== OPR7 12-oxophytodienoate reductase 7 in Oryza sativa ==

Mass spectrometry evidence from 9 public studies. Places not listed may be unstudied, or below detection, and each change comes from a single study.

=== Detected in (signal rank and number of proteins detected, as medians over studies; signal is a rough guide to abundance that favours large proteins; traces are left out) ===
- leaf (Oryza sativa with Magnaporthe oryzae)	rank 320 of 2300 (1 study)
- anther	rank 280 of 1700 (1 study)
- leaf	rank 610 of 6800 (6 studies, 460 to 1100)
- shoot	rank 490 of 4300 (1 study)
- shoot (Oryza sativa with Rhizoctonia solani)	rank 540 of 4300 (1 study)
- seedling	rank 1200 of 4200 (1 study)
- seed	rank 2000 of 6000 (1 study)

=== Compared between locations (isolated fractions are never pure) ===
- Oryza sativa | seed vs leaf | 4x lower (n=3)